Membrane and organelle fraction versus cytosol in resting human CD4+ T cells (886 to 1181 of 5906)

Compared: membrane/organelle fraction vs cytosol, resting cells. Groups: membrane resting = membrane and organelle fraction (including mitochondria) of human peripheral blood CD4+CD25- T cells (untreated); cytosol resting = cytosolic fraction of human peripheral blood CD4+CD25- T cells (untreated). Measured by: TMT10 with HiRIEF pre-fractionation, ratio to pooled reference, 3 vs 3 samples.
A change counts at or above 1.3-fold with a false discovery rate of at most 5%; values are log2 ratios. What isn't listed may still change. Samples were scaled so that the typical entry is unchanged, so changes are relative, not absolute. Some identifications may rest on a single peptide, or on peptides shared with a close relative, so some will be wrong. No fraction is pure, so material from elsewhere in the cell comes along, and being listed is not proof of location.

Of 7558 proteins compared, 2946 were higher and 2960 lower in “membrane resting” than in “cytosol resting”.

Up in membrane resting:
• RNF139, E3 ubiquitin-protein ligase RNF139 [Q8WU17]  +2.3, 2/2 agree
• ERGIC3, Endoplasmic reticulum-Golgi intermediate compartment protein 3 [Q9Y282]  +2.3, 3/3 agree
• ATP2A2, Sarcoplasmic/endoplasmic reticulum calcium ATPase 2 [P16615]  +2.3, 3/3 agree
• CPOX, coproporphyrinogen oxidase [ENSP00000264193.2]  +2.3, 3/3 agree
• ACSL4, Long-chain-fatty-acid--CoA ligase 4 [O60488]  +2.3, 3/3 agree
• GRAMD1A, Protein Aster-A [Q96CP6]  +2.3, 3/3 agree
• NDUFA9, NADH dehydrogenase [ubiquinone] 1 alpha subcomplex subunit 9, mitochondrial [Q16795]  +2.3, 3/3 agree
• DLD, Dihydrolipoyl dehydrogenase, mitochondrial [P09622]  +2.3, 3/3 agree
• ST6GAL1, Beta-galactoside alpha-2,6-sialyltransferase 1 [P15907]  +2.3, 3/3 agree
• IMMT, inner membrane mitochondrial protein [ENSP00000254636.5]  +2.3, 3/3 agree
• ATP5J2-PTCD1, ATP5J2-PTCD1 readthrough [ENSP00000400168.1]  +2.3, 3/3 agree
• MLEC, Malectin [Q14165]  +2.3, 3/3 agree
• GTPBP10, GTP-binding protein 10 [A4D1E9]  +2.3, 3/3 agree
• ISCA2, Iron-sulfur cluster assembly 2 homolog, mitochondrial [Q86U28]  +2.3, 3/3 agree
• CYB5R3, cytochrome b5 reductase 3 [ENSP00000384457.1]  +2.3, 3/3 agree
• HSPA9, Stress-70 protein, mitochondrial [P38646]  +2.3, 3/3 agree
• TRIAP1, TP53-regulated inhibitor of apoptosis 1 [O43715]  +2.3, 3/3 agree
• OPA1, Dynamin-like GTPase OPA1, mitochondrial [O60313]  +2.3, 3/3 agree
• ACSL3, Fatty acid CoA ligase Acsl3 [O95573]  +2.3, 3/3 agree
• MRPL9, Large ribosomal subunit protein bL9m [Q9BYD2]  +2.3, 3/3 agree
• C1GALT1C1, C1GALT1-specific chaperone 1 [Q96EU7]  +2.3, 3/3 agree
• PDK2, [Pyruvate dehydrogenase (acetyl-transferring)] kinase isozyme 2, mitochondrial [Q15119]  +2.3, 3/3 agree
• DLST, Dihydrolipoyllysine-residue succinyltransferase component of 2-oxoglutarate dehydrogenase complex, mitochondrial [P36957]  +2.3, 3/3 agree
• PPP1R16B, Protein phosphatase 1 regulatory inhibitor subunit 16B [Q96T49]  +2.3, 3/3 agree
• MTIF3, Translation initiation factor IF-3, mitochondrial [Q9H2K0]  +2.3, 3/3 agree
• PUSL1, tRNA pseudouridine synthase-like 1 [Q8N0Z8]  +2.3, 3/3 agree
• HACD2, Very-long-chain (3R)-3-hydroxyacyl-CoA dehydratase 2 [Q6Y1H2]  +2.3, 3/3 agree
• ACADVL, Very long-chain specific acyl-CoA dehydrogenase, mitochondrial [P49748]  +2.3, 3/3 agree
• SLC66A2, Solute carrier family 66 member 2 [Q8N2U9]  +2.3, 3/3 agree
• MAN2A1, Alpha-mannosidase 2 [Q16706]  +2.3, 3/3 agree
• MMAA, methylmalonic aciduria (cobalamin deficiency) cblA type [ENSP00000281317.5]  +2.3, 3/3 agree
• NCEH1, Neutral cholesterol ester hydrolase 1 [Q6PIU2]  +2.3, 3/3 agree
• CHMP6, charged multivesicular body protein 6 [ENSP00000460389.1]  +2.3, 3/3 agree
• GCDH, Glutaryl-CoA dehydrogenase, mitochondrial [Q92947]  +2.3, 3/3 agree
• SLC33A1, Acetyl-coenzyme A transporter 1 [O00400]  +2.3, 3/3 agree
• ZNF3, Zinc finger protein 3 [P17036]  +2.3, 3/3 agree
• RPN1, Dolichyl-diphosphooligosaccharide--protein glycosyltransferase subunit 1 [P04843]  +2.3, 3/3 agree
• HTRA2, Serine protease HTRA2, mitochondrial [O43464]  +2.3, 3/3 agree
• NDUFB7, NADH dehydrogenase [ubiquinone] 1 beta subcomplex subunit 7 [P17568]  +2.3, 3/3 agree
• SPATA20, spermatogenesis associated 20 [ENSP00000483295.1]  +2.3, 3/3 agree
• SLC7A5, Large neutral amino acids transporter small subunit 1 [Q01650]  +2.3, 3/3 agree
• VKORC1, Vitamin K epoxide reductase complex subunit 1 [Q9BQB6]  +2.3, 3/3 agree
• ORMDL3, ORMDL sphingolipid biosynthesis regulator 3 [ENSP00000462961.1]  +2.3, 2/2 agree
• FAM3C, Protein FAM3C [Q92520]  +2.3, 3/3 agree
• AFG3L2, Mitochondrial inner membrane m-AAA protease component AFG3L2 [Q9Y4W6]  +2.3, 3/3 agree
• IARS2, Isoleucine--tRNA ligase, mitochondrial [Q9NSE4]  +2.3, 3/3 agree
• NDUFA7, NADH:ubiquinone oxidoreductase subunit A7 [ENSP00000471333.1]  +2.3, 3/3 agree
• HADHA, Trifunctional enzyme subunit alpha, mitochondrial [P40939]  +2.3, 3/3 agree
• TMED9, Transmembrane emp24 domain-containing protein 9 [Q9BVK6]  +2.3, 3/3 agree
• SRPRA, Signal recognition particle receptor subunit alpha [P08240]  +2.3, 3/3 agree
• GCNT4, Beta-1,3-galactosyl-O-glycosyl-glycoprotein beta-1,6-N-acetylglucosaminyltransferase 4 [Q9P109]  +2.3, 2/2 agree
• NDUFA2, NADH dehydrogenase [ubiquinone] 1 alpha subcomplex subunit 2 [O43678]  +2.3, 3/3 agree
• SLC25A12, Electrogenic aspartate/glutamate antiporter SLC25A12, mitochondrial [O75746]  +2.2, 3/3 agree
• MGST3, Glutathione S-transferase 3, mitochondrial [O14880]  +2.2, 3/3 agree
• PTPMT1, Phosphatidylglycerophosphatase and protein-tyrosine phosphatase 1 [Q8WUK0]  +2.2, 3/3 agree
• LPCAT1, Lysophosphatidylcholine acyltransferase 1 [Q8NF37]  +2.2, 3/3 agree
• DNAJC3, DnaJ homolog subfamily C member 3 [Q13217]  +2.2, 3/3 agree
• PEX3, Peroxisomal biogenesis factor 3 [P56589]  +2.2, 3/3 agree
• ZDHHC20, zinc finger DHHC-type containing 20 [ENSP00000443236.1]  +2.2, 3/3 agree
• MRPL43, mitochondrial ribosomal protein L43 [ENSP00000359261.3]  +2.2, 3/3 agree
• PRDX3, Thioredoxin-dependent peroxide reductase, mitochondrial [P30048]  +2.2, 3/3 agree
• THEM4, Acyl-coenzyme A thioesterase THEM4 [Q5T1C6]  +2.2, 3/3 agree
• SLC35A4, solute carrier family 35 member A4 [ENSP00000485218.1]  +2.2, 3/3 agree
• NDUFA6, NADH:ubiquinone oxidoreductase subunit A6 [ENSP00000473461.1]  +2.2, 3/3 agree
• SEC22B, Vesicle-trafficking protein SEC22b [O75396]  +2.2, 3/3 agree
• NDUFV1, NADH dehydrogenase [ubiquinone] flavoprotein 1, mitochondrial [P49821]  +2.2, 3/3 agree
• SNRPC, U1 small nuclear ribonucleoprotein C [P09234]  +2.2, 3/3 agree
• SDF2, Stromal cell-derived factor 2 [Q99470]  +2.2, 3/3 agree
• NDUFV3, NADH dehydrogenase [ubiquinone] flavoprotein 3, mitochondrial [P56181]  +2.2, 3/3 agree
• ACOT13, Acyl-coenzyme A thioesterase 13 [Q9NPJ3]  +2.2, 3/3 agree
• HIBADH, 3-hydroxyisobutyrate dehydrogenase, mitochondrial [P31937]  +2.2, 3/3 agree
• CHCHD2, Coiled-coil-helix-coiled-coil-helix domain-containing protein 2 [Q9Y6H1]  +2.2, 3/3 agree
• COQ10B, coenzyme Q10B [ENSP00000387223.1]  +2.2, 3/3 agree
• TM9SF3, Transmembrane 9 superfamily member 3 [Q9HD45]  +2.2, 3/3 agree
• ABCB7, Iron-sulfur clusters transporter ABCB7, mitochondrial [O75027]  +2.2, 3/3 agree
• ATP9B, Probable phospholipid-transporting ATPase IIB [O43861]  +2.2, 2/2 agree
• NIPSNAP2, Protein NipSnap homolog 2 [O75323]  +2.2, 3/3 agree
• IVD, isovaleryl-CoA dehydrogenase [ENSP00000418397.2]  +2.2, 3/3 agree
• PHB1, Prohibitin 1 [P35232]  +2.2, 3/3 agree
• SGPL1, Sphingosine-1-phosphate lyase 1 [O95470]  +2.2, 3/3 agree
• IFI27L2, interferon alpha inducible protein 27 like 2 [ENSP00000451717.1]  +2.2, 2/2 agree
• ITPR2, Inositol 1,4,5-trisphosphate-gated calcium channel ITPR2 [Q14571]  +2.2, 3/3 agree
• ATP5F1, ATP synthase, H+ transporting, mitochondrial Fo complex subunit B1 [ENSP00000420366.1]  +2.2, 3/3 agree
• STARD3NL, STARD3 N-terminal like [ENSP00000402028.1]  +2.2, 3/3 agree
• SLC22A18, solute carrier family 22 member 18 [ENSP00000392072.2]  +2.2, 2/2 agree
• MFN2, Mitofusin-2 [O95140]  +2.2, 3/3 agree
• PIGU, GPI-anchor transamidase component PIGU [Q9H490]  +2.2, 3/3 agree
• ACSL5, acyl-CoA synthetase long-chain family member 5 [ENSP00000346223.4]  +2.2, 3/3 agree
• DARS2, aspartyl-tRNA synthetase 2, mitochondrial [ENSP00000355086.4]  +2.2, 3/3 agree
• PRKCSH, Glucosidase 2 subunit beta [P14314]  +2.2, 3/3 agree
• SMPD2, Sphingomyelin phosphodiesterase 2 [O60906]  +2.2, 3/3 agree
• RHBDF2, Inactive rhomboid protein 2 [Q6PJF5]  +2.2, 3/3 agree
• BDH1, 3-hydroxybutyrate dehydrogenase, type 1 [ENSP00000411014.1]  +2.2, 3/3 agree
• ALG2, Alpha-1,3/1,6-mannosyltransferase ALG2 [Q9H553]  +2.2, 3/3 agree
• ERLEC1, Endoplasmic reticulum lectin 1 [Q96DZ1]  +2.2, 3/3 agree
• ABHD12, Lysophosphatidylserine lipase ABHD12 [Q8N2K0]  +2.2, 3/3 agree
• MCU, Calcium uniporter protein, mitochondrial [Q8NE86]  +2.2, 3/3 agree
• KDELR2, ER lumen protein-retaining receptor 2 [P33947]  +2.2, 3/3 agree
• CHCHD3, MICOS complex subunit MIC19 [Q9NX63]  +2.2, 3/3 agree
• MRPL23, Large ribosomal subunit protein uL23m [Q16540]  +2.2, 3/3 agree
• HADH, Hydroxyacyl-coenzyme A dehydrogenase, mitochondrial [Q16836]  +2.2, 3/3 agree
• ATPAF2, ATP synthase mitochondrial F1 complex assembly factor 2 [Q8N5M1]  +2.2, 3/3 agree
• MTHFD1L, methylenetetrahydrofolate dehydrogenase (NADP+ dependent) 1-like [ENSP00000479539.1]  +2.2, 3/3 agree
• ALDH3A2, aldehyde dehydrogenase 3 family member A2 [ENSP00000464153.1]  +2.2, 3/3 agree
• PARS2, Probable proline--tRNA ligase, mitochondrial [Q7L3T8]  +2.2, 3/3 agree
• ZNF432, Zinc finger protein 432 [O94892]  +2.2, 2/2 agree
• MRPS25, Small ribosomal subunit protein mS25 [P82663]  +2.2, 3/3 agree
• NDUFAF4, NADH dehydrogenase [ubiquinone] 1 alpha subcomplex assembly factor 4 [Q9P032]  +2.2, 3/3 agree
• HTATIP2, Protein HTATIP2 [Q9BUP3]  +2.2, 3/3 agree
• ELMOD2, ELMO domain containing 2 [ENSP00000422582.1]  +2.2, 3/3 agree
• ALDH5A1, Succinate-semialdehyde dehydrogenase, mitochondrial [P51649]  +2.2, 3/3 agree
• SSBP1, Single-stranded DNA-binding protein, mitochondrial [Q04837]  +2.2, 3/3 agree
• MBLAC2, Acyl-coenzyme A thioesterase MBLAC2 [Q68D91]  +2.2, 3/3 agree
• GRAMD1B, Protein Aster-B [Q3KR37]  +2.2, 2/2 agree
• CMTM3, CKLF like MARVEL transmembrane domain containing 3 [ENSP00000457923.1]  +2.2, 3/3 agree
• POLG2, DNA polymerase subunit gamma-2 [Q9UHN1]  +2.2, 3/3 agree
• MRPL54, Large ribosomal subunit protein mL54 [Q6P161]  +2.2, 3/3 agree
• MLYCD, Malonyl-CoA decarboxylase, mitochondrial [O95822]  +2.2, 3/3 agree
• ATP5MG, ATP synthase F(0) complex subunit g, mitochondrial [O75964]  +2.2, 3/3 agree
• HADHB, Trifunctional enzyme subunit beta, mitochondrial [P55084]  +2.2, 3/3 agree
• TSFM, Ts translation elongation factor, mitochondrial [ENSP00000388330.2]  +2.2, 3/3 agree
• NSUN3, tRNA (cytosine(34)-C(5))-methyltransferase, mitochondrial [Q9H649]  +2.2, 3/3 agree
• CLPX, ATP-dependent clpX-like chaperone, mitochondrial [O76031]  +2.2, 3/3 agree
• SLC25A1, Tricarboxylate transport protein, mitochondrial [P53007]  +2.2, 3/3 agree
• M6PR, Cation-dependent mannose-6-phosphate receptor [P20645]  +2.2, 3/3 agree
• SURF1, Surfeit locus protein 1 [Q15526]  +2.2, 3/3 agree
• MOSPD2, Motile sperm domain-containing protein 2 [Q8NHP6]  +2.2, 3/3 agree
• SLC15A4, Solute carrier family 15 member 4 [Q8N697]  +2.2, 3/3 agree
• RTN4IP1, NAD(P)H oxidoreductase RTN4IP1, mitochondrial [Q8WWV3]  +2.2, 3/3 agree
• SLC25A19, Mitochondrial thiamine pyrophosphate carrier [Q9HC21]  +2.2, 3/3 agree
• NDUFAF3, NADH dehydrogenase [ubiquinone] 1 alpha subcomplex assembly factor 3 [Q9BU61]  +2.2, 3/3 agree
• MCUR1, Mitochondrial calcium uniporter regulator 1 [Q96AQ8]  +2.2, 3/3 agree
• ALDH4A1, Delta-1-pyrroline-5-carboxylate dehydrogenase, mitochondrial [P30038]  +2.2, 3/3 agree
• C1orf162, Transmembrane protein C1orf162 [Q8NEQ5]  +2.2, 3/3 agree
• SLC30A9, Proton-coupled zinc antiporter SLC30A9, mitochondrial [Q6PML9]  +2.2, 3/3 agree
• NDUFS7, NADH:ubiquinone oxidoreductase core subunit S7 [ENSP00000443273.1]  +2.2, 3/3 agree
• ATL2, Atlastin-2 [Q8NHH9]  +2.2, 3/3 agree
• PTDSS2, Phosphatidylserine synthase 2 [Q9BVG9]  +2.2, 2/2 agree
• SSR4, Translocon-associated protein subunit delta [P51571]  +2.2, 3/3 agree
• TMED5, Transmembrane emp24 domain-containing protein 5 [Q9Y3A6]  +2.2, 3/3 agree
• KTN1, Kinectin [Q86UP2]  +2.2, 3/3 agree
• C16orf58, chromosome 16 open reading frame 58 [ENSP00000456775.1]  +2.2, 3/3 agree
• FAM234A, Protein FAM234A [Q9H0X4]  +2.2, 3/3 agree
• OPA3, Optic atrophy 3 protein [Q9H6K4]  +2.2, 3/3 agree
• REEP5, Receptor expression-enhancing protein 5 [Q00765]  +2.2, 3/3 agree
• AGPAT4, 1-acyl-sn-glycerol-3-phosphate acyltransferase delta [Q9NRZ5]  +2.2, 2/2 agree
• CDK12, Cyclin-dependent kinase 12 [Q9NYV4]  +2.2, 3/3 agree
• SQOR, Sulfide:quinone oxidoreductase, mitochondrial [Q9Y6N5]  +2.2, 3/3 agree

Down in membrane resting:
• ARFGEF1, Brefeldin A-inhibited guanine nucleotide-exchange protein 1 [Q9Y6D6]  -1.8, 3/3 agree
• G6PD, Glucose-6-phosphate 1-dehydrogenase [P11413]  -1.8, 3/3 agree
• CNN3, Calponin-3 [Q15417]  -1.8, 3/3 agree
• ATOX1, Copper transport protein ATOX1 [O00244]  -1.8, 3/3 agree
• ZNF330, Zinc finger protein 330 [Q9Y3S2]  -1.8, 3/3 agree
• FBXO2, F-box only protein 2 [Q9UK22]  -1.8, 3/3 agree
• CAMK2G, calcium/calmodulin dependent protein kinase II gamma [ENSP00000319060.3]  -1.8, 3/3 agree
• GSS, glutathione synthetase [ENSP00000216951.2]  -1.8, 3/3 agree
• TWF1, Twinfilin-1 [Q12792]  -1.8, 3/3 agree
• UAP1, UDP-N-acetylhexosamine pyrophosphorylase [Q16222]  -1.8, 3/3 agree
• DUSP12, Dual specificity protein phosphatase 12 [Q9UNI6]  -1.8, 3/3 agree
• WDR1, WD repeat domain 1 [ENSP00000371890.2]  -1.8, 3/3 agree
• MAPDA, N6-Methyl-AMP deaminase [Q6DHV7]  -1.8, 3/3 agree
• NQO2, NAD(P)H quinone dehydrogenase 2 [ENSP00000369806.1]  -1.8, 3/3 agree
• CDK3, cyclin dependent kinase 3 [ENSP00000466237.1]  -1.8, 3/3 agree
• IPO11, Importin-11 [Q9UI26]  -1.8, 3/3 agree
• ROCK2, Rho-associated protein kinase 2 [O75116]  -1.8, 3/3 agree
• AASDHPPT, L-aminoadipate-semialdehyde dehydrogenase-phosphopantetheinyl transferase [Q9NRN7]  -1.8, 3/3 agree
• DYNLRB1, Dynein light chain roadblock-type 1 [Q9NP97]  -1.8, 3/3 agree
• ATG7, Ubiquitin-like modifier-activating enzyme ATG7 [O95352]  -1.8, 3/3 agree
• NUDC, Nuclear migration protein nudC [Q9Y266]  -1.8, 3/3 agree
• NHLRC2, NHL repeat-containing protein 2 [Q8NBF2]  -1.8, 3/3 agree
• GNPDA2, Glucosamine-6-phosphate deaminase 2 [Q8TDQ7]  -1.8, 3/3 agree
• ABCF3, ATP-binding cassette sub-family F member 3 [Q9NUQ8]  -1.8, 3/3 agree
• SKIC2, Superkiller complex protein 2 [Q15477]  -1.8, 3/3 agree
• APEH, Acylamino-acid-releasing enzyme [P13798]  -1.8, 3/3 agree
• ALDOA, aldolase, fructose-bisphosphate A [ENSP00000336927.5]  -1.7, 3/3 agree
• NEDD8-MDP1, NEDD8-MDP1 readthrough [ENSP00000431482.1]  -1.7, 3/3 agree
• APPL1, DCC-interacting protein 13-alpha [Q9UKG1]  -1.7, 3/3 agree
• PTER, N-acetyltaurine hydrolase [Q96BW5]  -1.7, 3/3 agree
• BLVRB, Flavin reductase (NADPH) [P30043]  -1.7, 3/3 agree
• MX1, Interferon-induced GTP-binding protein Mx1 [P20591]  -1.7, 3/3 agree
• PAK2, Serine/threonine-protein kinase PAK 2 [Q13177]  -1.7, 3/3 agree
• ANAPC16, anaphase promoting complex subunit 16 [ENSP00000478792.1]  -1.7, 2/2 agree
• CHUK, Inhibitor of nuclear factor kappa-B kinase subunit alpha [O15111]  -1.7, 3/3 agree
• CSK, Tyrosine-protein kinase CSK [P41240]  -1.7, 3/3 agree
• SNX17, Sorting nexin-17 [Q15036]  -1.7, 3/3 agree
• IMPA1, Inositol monophosphatase 1 [P29218]  -1.7, 3/3 agree
• VAV1, vav guanine nucleotide exchange factor 1 [ENSP00000443242.2]  -1.7, 3/3 agree
• RPS4X, Small ribosomal subunit protein eS4, X isoform [P62701]  -1.7, 3/3 agree
• TPT1, Translationally-controlled tumor protein [P13693]  -1.7, 3/3 agree
• CPNE3, Copine-3 [O75131]  -1.7, 3/3 agree
• HSPA14, Heat shock 70 kDa protein 14 [Q0VDF9]  -1.7, 3/3 agree
• PEA15, Astrocytic phosphoprotein PEA-15 [Q15121]  -1.7, 3/3 agree
• ABRACL, Costars family protein ABRACL [Q9P1F3]  -1.7, 3/3 agree
• ACSS2, Acetyl-coenzyme A synthetase, cytoplasmic [Q9NR19]  -1.7, 3/3 agree
• ANXA3, annexin A3 [ENSP00000421015.2]  -1.7, 3/3 agree
• NUDT12, NAD-capped RNA hydrolase NUDT12 [Q9BQG2]  -1.7, 3/3 agree
• TBCD, Tubulin-specific chaperone D [Q9BTW9]  -1.7, 3/3 agree
• PGM1, Phosphoglucomutase-1 [P36871]  -1.7, 3/3 agree
• TXN, Thioredoxin [P10599]  -1.7, 3/3 agree
• NRDC, Nardilysin [O43847]  -1.7, 3/3 agree
• RAB28, Ras-related protein Rab-28 [P51157]  -1.7, 3/3 agree
• RABGAP1, Rab GTPase-activating protein 1 [Q9Y3P9]  -1.7, 3/3 agree
• IRF3, Interferon regulatory factor 3 [Q14653]  -1.7, 3/3 agree
• RTCA, RNA 3'-terminal phosphate cyclase [O00442]  -1.7, 3/3 agree
• POTEJ, POTE ankyrin domain family member J [P0CG39]  -1.7, 3/3 agree
• LARS1, Leucine--tRNA ligase, cytoplasmic [Q9P2J5]  -1.7, 3/3 agree
• VBP1, Prefoldin subunit 3 [P61758]  -1.7, 3/3 agree
• RABEP1, Rab GTPase-binding effector protein 1 [Q15276]  -1.7, 3/3 agree
• FCHO2, FCH domain only 2 [ENSP00000426842.2]  -1.7, 3/3 agree
• EIF3K, Eukaryotic translation initiation factor 3 subunit K [Q9UBQ5]  -1.7, 3/3 agree
• PLS3, Plastin-3 [P13797]  -1.7, 3/3 agree
• SERPINB6, serpin family B member 6 [ENSP00000338358.5]  -1.7, 3/3 agree
• ATXN3, ataxin 3 [ENSP00000451385.1]  -1.7, 3/3 agree
• STAT1, Signal transducer and activator of transcription 1-alpha/beta [P42224]  -1.7, 3/3 agree
• MAPRE3, Microtubule-associated protein RP/EB family member 3 [Q9UPY8]  -1.7, 2/2 agree
• LZIC, Protein LZIC [Q8WZA0]  -1.7, 3/3 agree
• ZZEF1, Zinc finger ZZ-type and EF-hand domain-containing protein 1 [O43149]  -1.7, 3/3 agree
• RGS10, Regulator of G-protein signaling 10 [O43665]  -1.7, 3/3 agree
• RNF123, E3 ubiquitin-protein ligase RNF123 [Q5XPI4]  -1.7, 3/3 agree
• STK4, Serine/threonine-protein kinase 4 [Q13043]  -1.7, 3/3 agree
• MAPKAPK2, MAP kinase-activated protein kinase 2 [P49137]  -1.7, 3/3 agree
• ANXA4, Annexin A4 [P09525]  -1.7, 3/3 agree
• NAGK, N-acetyl-D-glucosamine kinase [Q9UJ70]  -1.7, 3/3 agree
• ARHGAP4, Rho GTPase activating protein 4 [ENSP00000359033.1]  -1.7, 3/3 agree
• CARD8, Caspase recruitment domain-containing protein 8 [Q9Y2G2]  -1.7, 3/3 agree
• PIK3CD, Phosphatidylinositol 4,5-bisphosphate 3-kinase catalytic subunit delta isoform [O00329]  -1.7, 3/3 agree
• EEF1A1, Elongation factor 1-alpha 1 [P68104]  -1.7, 3/3 agree
• RPS9, Small ribosomal subunit protein uS4 [P46781]  -1.7, 3/3 agree
• ACTR3, Actin-related protein 3 [P61158]  -1.7, 3/3 agree
• YWHAZ, 14-3-3 protein zeta/delta [P63104]  -1.7, 3/3 agree
• ALDOC, Fructose-bisphosphate aldolase C [P09972]  -1.7, 3/3 agree
• PRKD3, Serine/threonine-protein kinase D3 [O94806]  -1.7, 3/3 agree
• MOB3A, MOB kinase activator 3A [Q96BX8]  -1.7, 3/3 agree
• RASSF2, Ras association domain-containing protein 2 [P50749]  -1.7, 3/3 agree
• ARPC5, Actin-related protein 2/3 complex subunit 5 [O15511]  -1.7, 3/3 agree
• HINT1, Adenosine 5'-monophosphoramidase HINT1 [P49773]  -1.7, 3/3 agree
• MYH10, Myosin-10 [P35580]  -1.7, 3/3 agree
• CSAD, Cysteine sulfinic acid decarboxylase [Q9Y600]  -1.7, 2/2 agree
• AKR1C3, Aldo-keto reductase family 1 member C3 [P42330]  -1.7, 3/3 agree
• AKT1, RAC-alpha serine/threonine-protein kinase [P31749]  -1.7, 3/3 agree
• PKN1, Serine/threonine-protein kinase N1 [Q16512]  -1.7, 3/3 agree
• ACTG1, actin gamma 1 [ENSP00000331514.2]  -1.7, 3/3 agree
• PARP10, poly(ADP-ribose) polymerase family member 10 [ENSP00000431620.1]  -1.7, 3/3 agree
• PPP1R7, Protein phosphatase 1 regulatory subunit 7 [Q15435]  -1.7, 3/3 agree
• ACTR2, Actin-related protein 2 [P61160]  -1.7, 3/3 agree
• BTF3, Transcription factor BTF3 [P20290]  -1.7, 3/3 agree
• EIF5, Eukaryotic translation initiation factor 5 [P55010]  -1.7, 3/3 agree
• ARL3, ADP-ribosylation factor-like protein 3 [P36405]  -1.7, 3/3 agree
• GBP7, Guanylate-binding protein 7 [Q8N8V2]  -1.7, 2/2 agree
• TARS1, Threonine--tRNA ligase 1, cytoplasmic [P26639]  -1.7, 3/3 agree
• THUMPD3, tRNA (guanine(6)-N(2))-methyltransferase THUMP3 [Q9BV44]  -1.7, 3/3 agree
• HDHD2, Haloacid dehalogenase-like hydrolase domain-containing protein 2 [Q9H0R4]  -1.7, 3/3 agree
• MYL1, Myosin light chain 1/3, skeletal muscle isoform [P05976]  -1.7, 3/3 agree
• GDPGP1, GDP-D-glucose phosphorylase 1 [Q6ZNW5]  -1.7, 3/3 agree
• NT5DC1, 5'-nucleotidase domain-containing protein 1 [Q5TFE4]  -1.7, 3/3 agree
• PAK1, Serine/threonine-protein kinase PAK 1 [Q13153]  -1.7, 3/3 agree
• PTK2B, Protein-tyrosine kinase 2-beta [Q14289]  -1.7, 3/3 agree
• HMBS, Porphobilinogen deaminase [P08397]  -1.7, 3/3 agree
• LPP, Lipoma-preferred partner [Q93052]  -1.7, 3/3 agree
• RIPK1, Receptor-interacting serine/threonine-protein kinase 1 [Q13546]  -1.7, 3/3 agree
• MAPRE1, Microtubule-associated protein RP/EB family member 1 [Q15691]  -1.7, 3/3 agree
• GAPVD1, GTPase-activating protein and VPS9 domain-containing protein 1 [Q14C86]  -1.7, 3/3 agree
• PLCL1, Inactive phospholipase C-like protein 1 [Q15111]  -1.7, 3/3 agree
• THEMIS, Protein THEMIS [Q8N1K5]  -1.7, 3/3 agree
• CHAC2, Glutathione-specific gamma-glutamylcyclotransferase 2 [Q8WUX2]  -1.7, 2/2 agree
• RRN3, RNA polymerase I-specific transcription initiation factor RRN3 [Q9NYV6]  -1.7, 3/3 agree
• IKBKG, NF-kappa-B essential modulator [Q9Y6K9]  -1.7, 3/3 agree
• GSTO1, Glutathione S-transferase omega-1 [P78417]  -1.7, 3/3 agree
• KCNAB1, Voltage-gated potassium channel subunit beta-1 [Q14722]  -1.7, 3/3 agree
• FAM107B, Protein FAM107B [Q9H098]  -1.7, 3/3 agree
• NIBAN1, Protein Niban 1 [Q9BZQ8]  -1.7, 3/3 agree
• SUFU, Suppressor of fused homolog [Q9UMX1]  -1.7, 3/3 agree
• PFDN2, Prefoldin subunit 2 [Q9UHV9]  -1.7, 3/3 agree
• MIF4GD, MIF4G domain containing [ENSP00000462412.1]  -1.7, 3/3 agree
• APAF1, apoptotic peptidase activating factor 1 [ENSP00000448161.1]  -1.7, 3/3 agree
• PHYKPL, 5-phosphohydroxy-L-lysine phospho-lyase [Q8IUZ5]  -1.7, 3/3 agree
• EIF4EBP2, Eukaryotic translation initiation factor 4E-binding protein 2 [Q13542]  -1.7, 3/3 agree
• USP5, Ubiquitin carboxyl-terminal hydrolase 5 [P45974]  -1.7, 3/3 agree
• CNDP2, Cytosolic non-specific dipeptidase [Q96KP4]  -1.7, 3/3 agree
• CIAO2B, Cytosolic iron-sulfur assembly component 2B [Q9Y3D0]  -1.7, 3/3 agree
• UBE2K, Ubiquitin-conjugating enzyme E2 K [P61086]  -1.7, 3/3 agree
• BPGM, Bisphosphoglycerate mutase [P07738]  -1.7, 3/3 agree
• ARHGEF1, Rho guanine nucleotide exchange factor 1 [ENSP00000470715.1]  -1.7, 3/3 agree
• CAND2, Cullin-associated NEDD8-dissociated protein 2 [O75155]  -1.7, 3/3 agree
• SEC24A, Protein transport protein Sec24A [O95486]  -1.7, 3/3 agree
• ABCE1, ATP-binding cassette sub-family E member 1 [P61221]  -1.7, 3/3 agree
• NCALD, Neurocalcin-delta [P61601]  -1.7, 3/3 agree
• PPCDC, Phosphopantothenoylcysteine decarboxylase [Q96CD2]  -1.7, 3/3 agree
• CEP290, centrosomal protein 290 [ENSP00000446905.1]  -1.7, 2/2 agree
• RPS15, Small ribosomal subunit protein uS19 [P62841]  -1.7, 3/3 agree
• ASAP1, ArfGAP with SH3 domain, ankyrin repeat and PH domain 1 [ENSP00000350297.2]  -1.7, 3/3 agree
• CYLD, Ubiquitin carboxyl-terminal hydrolase CYLD [Q9NQC7]  -1.7, 3/3 agree
• MAPK9, Mitogen-activated protein kinase 9 [P45984]  -1.7, 3/3 agree
• HECTD1, E3 ubiquitin-protein ligase HECTD1 [Q9ULT8]  -1.7, 3/3 agree
• VPS4B, Vacuolar protein sorting-associated protein 4B [O75351]  -1.7, 3/3 agree
• GSDMB, Gasdermin-B [Q8TAX9]  -1.7, 3/3 agree